== Schizosaccharomyces pombe Putative general negative regulator of transcription C16C9.04c (SPAC16C9.04c) [Q09818] ==

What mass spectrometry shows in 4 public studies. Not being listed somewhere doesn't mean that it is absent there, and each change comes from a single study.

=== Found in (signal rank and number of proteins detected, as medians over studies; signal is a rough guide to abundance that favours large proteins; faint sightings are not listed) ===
- cultured cells	#1200 of 2400 (3 studies, 1000 to 1200)

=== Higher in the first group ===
- phosphate-free medium for 12 h vs before starvation [Schizosaccharomyces pombe whole-cell lysates]: 1.3×
- phosphate-free medium for 24 h vs before starvation [Schizosaccharomyces pombe whole-cell lysates]: 1.3×